Title: HEXB (Beta-hexosaminidase) in Sus scrofa [Q29548]

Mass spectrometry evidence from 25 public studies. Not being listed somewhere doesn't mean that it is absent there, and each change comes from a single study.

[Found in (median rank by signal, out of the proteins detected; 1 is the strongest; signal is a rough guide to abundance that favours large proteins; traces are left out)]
• pituitary gland; rank 230 of 6400 (1 study)
• kidney; rank 380 of 3300 (1 study)
• sperm; rank 390 of 1500 (2 studies, 300 to 480)
• lung; rank 860 of 4600 (1 study)
• anterior pituitary cells; rank 1000 of 6400 (1 study)
• oocytes; rank 580 of 1700 (1 study)
• adenohypophysis; rank 730 of 2600 (1 study)
• peripheral blood mononuclear cells; rank 790 of 2800 (1 study)
• pancreatic ductal organoids; rank 1400 of 8300 (1 study)
• airway leukocytes; rank 830 of 2400 (1 study)
• cerebrospinal fluid; rank 470 of 740 (1 study)
• lung lower lobe; rank 1000 of 3200 (1 study)
• lung upper lobe; rank 980 of 2900 (1 study)
• liver; rank 1400 of 5600 (1 study)
• endometrium; rank 1500 of 5100 (1 study)
• lung; rank 1500 of 4200 (2 studies, 1400 to 1500)
• granulosa cells; rank 1500 of 3700 (2 studies, 1400 to 1600)
• left atrium; rank 1800 of 5200 (1 study)
• right atrium; rank 1900 of 5200 (1 study)
• distal colon; rank 1700 of 3200 (1 study)
• caudate nucleus; rank 2500 of 5100 (1 study)
• cerebral cortex; rank 2700 of 4600 (1 study)
• left ventricle; rank 3100 of 5000 (1 study)
• right ventricle; rank 3400 of 5000 (1 study)

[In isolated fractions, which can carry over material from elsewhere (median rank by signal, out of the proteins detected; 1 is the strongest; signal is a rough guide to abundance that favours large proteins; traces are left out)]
• seminal plasma, extracellular vesicles; rank 36 of 1500 (4 studies, 23 to 56)
• kidney, cytosol; rank 430 of 1600 (1 study)

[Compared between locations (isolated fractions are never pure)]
• left atrium vs left ventricle, in heart tissue biopsies of pigs: 3.4x higher (n=3)